Sus scrofa NUFIP2 (Nuclear FMR1 interacting protein 2)

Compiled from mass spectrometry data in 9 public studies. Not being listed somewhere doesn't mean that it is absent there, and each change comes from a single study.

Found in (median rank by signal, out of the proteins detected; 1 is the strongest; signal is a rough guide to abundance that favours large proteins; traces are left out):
- anterior pituitary cells — no. 1600 of 6400 (1 study)
- skeletal muscle — no. 1400 of 3000 (1 study)
- IPEC-J2 cells (Sus scrofa with Salmonella enterica) — no. 1400 of 2100 (1 study)
- granulosa cells — no. 2200 of 4300 (1 study)
- pancreas — no. 2800 of 6500 (2 studies, 2700 to 2900)
- left ventricle — no. 2500 of 5000 (1 study)
- liver — no. 2700 of 5600 (1 study)
- pancreatic ductal organoids — no. 3400 of 8300 (1 study)
- right ventricle — no. 2700 of 5000 (1 study)
- right atrium — no. 2800 of 5200 (1 study)
- left atrium — no. 2800 of 5200 (1 study)